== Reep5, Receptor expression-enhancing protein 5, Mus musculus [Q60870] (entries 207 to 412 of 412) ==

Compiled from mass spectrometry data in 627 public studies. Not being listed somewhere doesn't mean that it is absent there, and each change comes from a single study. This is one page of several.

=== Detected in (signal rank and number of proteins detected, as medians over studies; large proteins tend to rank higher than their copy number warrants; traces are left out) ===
morula; rank 1500 of 3300 (3 studies, 640 to 2100)
testis; rank 2000 of 5500 (8 studies, middle half 1400 to 2100)
liver endothelial cells; rank 1700 of 4100 (1 study)
Purkinje cells; rank 1400 of 2600 (1 study)
lung neutrophils; rank 1700 of 4000 (2 studies, 1500 to 1900)
cytotoxic T cells; rank 2300 of 6600 (5 studies, 1600 to 2600)
saliva; rank 1300 of 2200 (1 study)
cecal submucosal edema; rank 1300 of 2100 (1 study)
femur; rank 2300 of 6200 (1 study)
spinal cord; rank 1700 of 3400 (4 studies, 1000 to 2600)
mixed forebrain culture; rank 1700 of 3300 (1 study)
LLC cells; rank 2100 of 5500 (1 study)
aortic root; rank 1500 of 2400 (1 study)
lung adenocarcinoma cells; rank 2200 of 5500 (1 study)
Th2 cells; rank 2500 of 7200 (2 studies, 1200 to 3800)
embryo; rank 2200 of 5400 (2 studies, 1500 to 2900)
pelvis; rank 2300 of 6100 (1 study)
alveolar type 2 cells; rank 1900 of 3700 (1 study)
hepatocytes; rank 2600 of 7100 (2 studies)
lung fibroblasts; rank 2600 of 7100 (1 study)
sperm; rank 1900 of 3800 (2 studies, 1700 to 2100)
reticulocytes; rank 1400 of 2000 (1 study)
ovary; rank 2600 of 6900 (2 studies, 1700 to 3400)
colon epithelial cells; rank 2400 of 5800 (4 studies, 680 to 4600)
mIMCD-3 cells; rank 2100 of 4700 (1 study)
B16 cells; rank 2300 of 5600 (1 study)
astrocytes; rank 2600 of 6800 (2 studies, 860 to 4400)
kidney tubules; rank 2600 of 6600 (1 study)
kidney medullary cells; rank 2100 of 4200 (1 study)
gastruloids; rank 2400 of 5500 (1 study)
cecum; rank 2100 of 4200 (1 study)
forebrain; rank 2200 of 4700 (2 studies, 580 to 3900)
AML12 cells; rank 2100 of 4100 (3 studies, 2100 to 2500)
spinal cord stem cell cultures; rank 2400 of 4900 (1 study)
liver; rank 2600 of 5700 (44 studies, middle half 2000 to 3000)
neural retina; rank 2700 of 6200 (2 studies, 1300 to 4200)
colon epithelium (Mus musculus with Citrobacter rodentium); rank 2800 of 6300 (1 study)
somites; rank 3000 of 7500 (1 study)
forebrain excitatory neurons; rank 2400 of 4700 (1 study)
neural stem cells; rank 2200 of 4000 (3 studies, 710 to 4200)
podocytes; rank 2600 of 5500 (2 studies, 700 to 4500)
anterior presomitic mesoderm; rank 3100 of 7500 (1 study)
embryonic stem cells; rank 2700 of 5600 (5 studies, 1400 to 3000)
calvaria; rank 2400 of 4600 (1 study)
NSC-34 cells; rank 2900 of 6300 (1 study)
activated splenocytes; rank 2600 of 5000 (1 study)
reprogrammed hepatocytes; rank 2300 of 3800 (1 study)
lung tumor; rank 2600 of 5000 (2 studies, 2500 to 2700)
posterior presomitic mesoderm; rank 3200 of 7400 (1 study)
naive CD4+ T cells; rank 2100 of 3100 (1 study)
gonadal adipose tissue; rank 3100 of 6400 (1 study)
blastocyst; rank 2600 of 4400 (3 studies, 1500 to 3700)
cortical neurons (Mus musculus with West Nile virus); rank 2800 of 4800 (1 study)
Th17 cells; rank 3200 of 6000 (1 study)
lymph node T cells; rank 3500 of 7000 (1 study)
E0771 cells; rank 3200 of 6000 (1 study)
pancreatic cancer organoids; rank 3000 of 5100 (1 study)
spinal cord neural stem cells; rank 3100 of 5400 (1 study)
small intestine epithelium; rank 3000 of 4900 (1 study)
B16-F10 cells; rank 3800 of 7400 (1 study)
spleen B cells; rank 3500 of 5900 (2 studies, 3100 to 3800)
ML-1 cells; rank 3800 of 7000 (1 study)
round spermatids; rank 3300 of 5200 (1 study)
head; rank 3700 of 5800 (1 study)
activated B cells; rank 4400 of 7800 (2 studies, 4200 to 4600)
mammary xenograft tumor (Homo sapiens with Mus musculus); rank 5000 of 8100 (1 study)
small intestine; rank 4700 of 6900 (1 study)
pluripotent stem cells; rank 4800 of 7000 (1 study)
hippocampal graft (Homo sapiens with Mus musculus); rank 5300 of 7600 (1 study)

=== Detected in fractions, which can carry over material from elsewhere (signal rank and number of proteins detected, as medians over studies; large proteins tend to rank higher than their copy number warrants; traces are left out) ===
adipocytes, extracellular vesicles; rank 58 of 1800 (1 study)
gonadal white adipocytes, culture medium; rank 130 of 6900 (1 study)
small intestinal epithelial cells, membranes; rank 230 of 6400 (1 study)
testis, extracellular vesicles; rank 89 of 500 (1 study)
heart, membranes; rank 210 of 2700 (1 study)
pancreas, peptide fraction (molecular weight cut-off filtrate); rank 95 of 510 (1 study)
bone marrow, membranes; rank 400 of 8500 (1 study)
tail tendon, soluble fraction; rank 240 of 2600 (1 study)
cerebral cortex, synaptosomes; rank 430 of 8100 (1 study)
brain and spinal cord, myelin; rank 330 of 4400 (1 study)
brain, extracellular vesicles; rank 260 of 2500 (2 studies, 150 to 360)
heart, mitochondria; rank 210 of 1400 (3 studies, 180 to 350)
inferior colliculus, synaptosome-enriched P2 fraction; rank 400 of 4700 (1 study)
hippocampus, cytosol; rank 550 of 7800 (1 study)
cerebral cortex, cytosol; rank 590 of 8200 (1 study)
cortical neuron neurites, neurites; rank 500 of 4500 (1 study)
tail tendon, high salt/SDS extract; rank 250 of 1100 (1 study)
hippocampus, P2 membrane fraction; rank 410 of 2900 (1 study)
lung, extracellular vesicles; rank 400 of 2600 (1 study)
striatum, synaptosomes; rank 710 of 7800 (1 study)
hippocampus, synaptosomes; rank 450 of 3100 (3 studies, 240 to 700)
embryonic fibroblasts, membranes; rank 520 of 3700 (1 study)
mesothelial cells, membranes; rank 660 of 6000 (1 study)
E0771 LM2 cells, plasma membrane; rank 560 of 3300 (1 study)
brain, myelin; rank 390 of 1600 (1 study)
dental epithelium, nucleus; rank 440 of 2000 (1 study)
bone marrow-derived macrophages, phagosomes; rank 460 of 2100 (1 study)
splenic dendritic cells, intracellular compartment; rank 390 of 1500 (1 study)
lung, nuclear extract; rank 890 of 7400 (1 study)
C2C12 cells, cytoplasm; rank 880 of 6900 (1 study)
bone marrow-derived dendritic cells, phagosomes; rank 510 of 2300 (1 study)
brain, mitochondria; rank 640 of 3100 (1 study)
J774 macrophages, light membranes; rank 660 of 3100 (1 study)
brain microvessels, microvascular fragments; rank 1200 of 9100 (1 study)
hepatic stellate cells, membranes; rank 750 of 3900 (1 study)
cortical neuron soma, soma; rank 970 of 5800 (1 study)
small intestinal epithelial cells, cytosol; rank 920 of 4900 (1 study)
brain, synaptoneurosomes; rank 880 of 4300 (1 study)
brown adipose tissue, mitochondria; rank 900 of 4300 (1 study)
heart left ventricle, soluble fraction; rank 930 of 3800 (1 study)
gastrocnemius muscle, soluble fraction; rank 1100 of 4300 (1 study)
pancreas, soluble fraction; rank 1200 of 4000 (1 study)
kidney, nuclear extract; rank 2100 of 7200 (1 study)

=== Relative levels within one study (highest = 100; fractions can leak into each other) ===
left ventricle 100, right ventricle 91, right atrium 45, left atrium 44
podocytes 100, glomerular endothelial cells 68, mesangial cells 35
brain 100, kidney 80, liver 26
lung 100, spleen 24, kidney 21, thymus 9
MII oocytes 100, 4-cell embryo 96, late 2-cell embryo 93, late 1-cell embryo 86, down to blastocyst 19
tendon 100, muscle-tendon junction 53, skeletal muscle 48
microglia 100, cultured microglia 90, BV-2 cells 40
brain 100, kidney 92, liver 32
dorsal spinal cord 100, dorsal root ganglion 80, sciatic nerve 69, paw skin 23

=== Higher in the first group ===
obese vs lean mice, ultracentrifugation-isolated AdEVs, in adipocyte-derived extracellular vesicles from epididymal white adipose tissue of male C57BL/6J mice, isolated by ultracentrifugation: 2.1× (n=4)
high-fat diet vs regular chow diet, 3 months, in aorta of Ldlr-deficient mice: 2.2× (n=4)
anti-IgM (40 h) vs naive, in B cells purified from lymph nodes of adult C57BL/6 mice: 1.8× (n=3)
anti-IgM + IL-4 (40 h) vs naive, in B cells purified from lymph nodes of adult C57BL/6 mice: 1.8× (n=3)
Compound 27 Elovl1 inhibitor (5 days) vs vehicle, in cytoplasmic fraction of bone marrow cells from INR leukemic mice co-cultured with bone marrow endothelial cells: 1.5× (n=3)
Lamp2a knockout vs wild type, in cortex and hippocampus of mouse brain: 2.1× (n=3)
cold (6 °C) for 7 days vs thermoneutrality (30 °C), in crude mitochondrial fraction from brown adipose tissue of adult mice: 2.7× (n=3)
CD3/CD28 stimulation for 48 h vs not stimulated, Foxk1 knockout, in CD8+ T cells from wild-type mice: 1.9× (n=4)
wild-type C. rodentium-attached cells (6 dpi) vs uninfected, in EpCAM+ colonic epithelial cells sorted from distal colon of C57BL/6 mice: 1.9× (n=3)
CRM12 C. rodentium-attached cells (6 dpi) vs uninfected, in EpCAM+ colonic epithelial cells sorted from distal colon of C57BL/6 mice: 2× (n=3)
C. rodentium-attached vs non-attached cells, CRM12 infection at 6 dpi, in EpCAM+ colonic epithelial cells sorted from distal colon of C57BL/6 mice: 1.4× (n=3)
CYLD-deficient vs wild-type, day 3 of reprogramming, in mouse embryonic fibroblasts and early iPSC colonies during reprogramming with Yamanaka factors: 1.7× (n=3)
72 h of epiblast-like cell induction vs untreated, in mouse embryonic stem cells (E14TG2a) differentiated towards epiblast-like cells: 1.6× (n=4)
serum/LIF steady state vs 2iL ground state, in mouse E14Tg2a embryonic stem cells: 1.7× (n=3)
72 h vs 0 h, in mouse embryonic stem cell-derived gastruloids: 1.7× (n=3)
96 h vs 0 h, in mouse embryonic stem cell-derived gastruloids: 1.7× (n=3)
nephrin immunization vs PBS control, in isolated glomeruli from kidneys of mice: 1.6× (n=6)
LPS (6 h) vs untreated, in MARCKS knockout cells, in immortalized mouse macrophages with CRISPR MARCKS knockout: 2.7× (n=3)
LPS (24 h) vs untreated, in MARCKS knockout cells, in immortalized mouse macrophages with CRISPR MARCKS knockout: 2.5× (n=3)
Slc33a1 knockout with empty vector vs Slc33a1 cDNA add-back, in Slc33a1 knockout KPK mouse lung cancer cells: 1.3× (n=3)
CCl4 vs olive oil control, in liver of male C57BL/6 mice: 1.5× (n=3)
hepatocyte Tsc1 knockout with RagA GTP vs wild type, in livers of adult female mice after 24 h fasting: 1.5× (n=4)
hepatocyte-specific Atg7 knockout vs control, in cytoplasmic fraction of livers from 3-month-old C57BL/6 mice: 3.3×
hepatocyte Atg7 knockout with p62 S351A vs control, in cytoplasmic fraction of livers from 3-month-old C57BL/6 mice: 2.5×
hepatocyte Atg7 knockout with p62 T352A vs control, in cytoplasmic fraction of livers from 3-month-old C57BL/6 mice: 2×
IL-4 vs untreated, in cultured primary mouse mast cells: 1.5× (n=4)
IgE and IL-4 vs untreated, in cultured primary mouse mast cells: 2.2× (n=4)
IgE and IL-33 vs untreated, in cultured primary mouse mast cells: 1.6× (n=4)
IL-4 and IL-33 vs untreated, in cultured primary mouse mast cells: 1.8× (n=4)
IgE, IL-4 and IL-33 vs untreated, in cultured primary mouse mast cells: 2.9× (n=4)
day 21 vs day 7 of osteogenic differentiation, in matrix vesicles isolated from extracellular matrix of MC3T3-E1 mouse osteoblast cultures: 1.6× (n=3)
E15.5 vs E14, in neocortex lysate of CD-1 mice: quantified only in E15.5 (n=3)
Erk1 R84H vs wild-type Erk1, day 1, in NIH3T3 mouse fibroblast stable clones expressing human Erk1: 1.7× (n=3)
beta-cell Atg7 knockout vs littermate control, in islets of Langerhans from young adult mice: 1.7× (n=3)
ERK inhibitor (24 h) vs DMSO, in primary myoblasts isolated from mouse gastrocnemius muscle and expanded in culture: 2.1× (n=3)
IFN-γ activation vs resting, in phagosomes isolated from RAW264.7 mouse macrophages: quantified only in IFN-γ (n=3)
Ube2h conditional knockout (Vav1-Cre) vs wild type, in sorted blood reticulocytes of mice: 1.3× (n=3)
Mov10l1 conditional knockout vs littermate control, in testes of adult mice: 1.5× (n=5)

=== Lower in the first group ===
Lactobacillus reuteri lysate vs untreated, day 8 of differentiation, in 3T3-L1 adipocytes differentiated in culture: 2.4× (n=4)
8-cell embryo vs 4-cell embryo, in mouse oocytes and preimplantation embryos: 1.9× (n=3)
trametinib plus nintedanib (3 days) vs untreated, in secreted proteins in concentrated culture supernatant of mouse 9091 pancreatic cancer cells: 7.1× (n=3)
trametinib plus nintedanib (7 days) vs untreated, in secreted proteins in concentrated culture supernatant of mouse 9091 pancreatic cancer cells: 5.6× (n=3)
high-fat diet vs regular chow diet, 6 months, in aorta of Ldlr-deficient mice: 2.6× (n=4)
smooth muscle Srf knockout vs Cre-negative control, in whole aorta of Srf-floxed mice treated with tamoxifen: 1.6× (n=6)
L-carnitine vs none, both under mTOR inhibitor for 2 days, in single pre-implantation mouse embryos: 2× (n=5)
Zbed6 knockout vs wild type, in C2C12 mouse myoblast cells: 1.9×
day 3 vs day 0 of reprogramming, wild-type, in mouse embryonic fibroblasts and early iPSC colonies during reprogramming with Yamanaka factors: 1.7× (n=3)
day 3 vs day 0 of reprogramming, CYLD-deficient, in mouse embryonic fibroblasts and early iPSC colonies during reprogramming with Yamanaka factors: 1.8× (n=3)
2iL to serum/LIF for 3 days vs 2iL, in mouse E14Tg2a embryonic stem cells: 2.1× (n=3)
cyclopiazonic acid (36 h) vs untreated, in cranial motor neurons induced from mouse embryonic stem cells: 1.5× (n=2)
medium from Atg7 knockout adipocytes vs medium from wild type adipocytes, both on high-fat diet, in medium conditioned for 24 h by gonadal white adipose tissue adipocytes from high-fat-diet-fed mice: 2× (n=4)
Ssbp1 knockout vs control, in ultrapure mitochondria isolated from hearts of 17-week-old mice: 1.6× (n=5)
heterozygous Chchd10 mutant knock-in vs wild type, in heart tissue of mice: 1.6× (n=4)
4 weeks vs 1 week of age, in liver of C57BL/6J mice: 1.7× (n=10)
high-fat diet vs low-fat diet, in liver of mice: 1.5× (n=5)
day 3 vs day 1 after plating, Erk1 R84H, in NIH3T3 mouse fibroblast stable clones expressing human Erk1: 1.7× (n=3)
anoxia vs normoxia, both in soft collagen matrix, in NIH 3T3 mouse fibroblasts embedded in 3D collagen type I matrices: 2× (n=3)
Pkp2 conditional knockout vs control, in right ventricle of mice: 1.4× (n=5)
smooth muscle-specific LRP1 knockout vs wild type, in superior mesenteric artery of 14-week-old mice: 2.3× (n=4)

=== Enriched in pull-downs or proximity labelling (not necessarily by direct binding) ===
astrocyte TurboID endfoot pull-down vs tdTomato control pull-down, both PBS-injected, in streptavidin pull-downs of biotinylated proteins from isolated cortical blood vessels of adult mice with astrocyte-specific AAV expression: 3× (n=3)
FZD4-BioID pull-down vs GFP-BioID pull-down, in streptavidin pull-downs of V5-FZD4-BioID from mouse bEnd.3 brain endothelial cells vs streptavidin pull-downs of GFP-BioID from mouse bEnd.3 brain endothelial cells: 3.7× (n=2)
Advillin-Cre TurboID vs Cre-negative control, both given biotin water, in streptavidin pull-downs from L3-L5 dorsal root ganglia of adult mice fed biotin water: 6.1× (n=8)
DBT antibody IP vs IgG IP, wild-type mice, in anti-DBT immunoprecipitates from heart lysates of mice: quantified only in DBT IP WT (n=3)
hydroxylamine-treated vs no-hydroxylamine control, untreated cells, in acyl-biotin exchange pull-downs from immortalized mouse bone marrow-derived macrophages: quantified only in untreated HA+ (n=3)
hydroxylamine-treated vs no-hydroxylamine control, LPS-stimulated cells, in acyl-biotin exchange pull-downs from immortalized mouse bone marrow-derived macrophages: quantified only in LPS HA+ (n=3)
Advillin-Cre TurboID vs Cre-negative control, both given biotin water, in streptavidin pull-downs from plantar paw skin of adult mice fed biotin water: 2.3× (n=9)

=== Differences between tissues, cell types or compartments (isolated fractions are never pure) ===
brain capillary fraction vs whole brain lysate, in Mus musculus: 1.7× lower (n=4)
GFP-positive interneurons vs GFP-negative cells, both sham, in Mus musculus: 1.6× lower (n=6)
kidney vs liver, ZT4, in Mus musculus nuclear extract: 3.4× higher (n=3)
kidney vs liver, ZT7, in Mus musculus nuclear extract: 4.7× higher (n=3)
kidney vs liver, ZT10, in Mus musculus nuclear extract: 2.5× higher (n=3)
left atrium vs left ventricle, in heart tissue of mice: 2.2× lower (n=3)
liver vs brain, in Mus musculus: 3.9× lower (n=2)
liver vs brain, in Mus musculus: 3.2× lower (n=2)
lung vs kidney, in Mus musculus: 4.2× higher (n=3)
lung vs liver, in Mus musculus membranes: 7.7× higher (n=3)
lung vs liver, ZT7, in Mus musculus nuclear extract: 14× higher (n=3)
lung vs liver, ZT10, in Mus musculus nuclear extract: 4.3× higher (n=3)
mesangial cells vs endothelial cells, in Mus musculus: 1.9× lower (n=5)
nucleus vs whole cell input, in mouse neural stem cells: 2.1× lower (n=4)
sorted mast cells vs total peritoneal exudate cells, in Mus musculus: 7.5× higher (n=6)
right atrium vs right ventricle, in heart tissue of mice: 2× lower (n=3)
TIS vs parental cell lysate, in Mus musculus T-cell blasts: 4.8× lower (n=3)
tendon vs central muscle, in soleus muscle of mice, dissected into parts: 2.1× higher (n=4)
thymus vs spleen, in Mus musculus: 2.9× lower (n=3)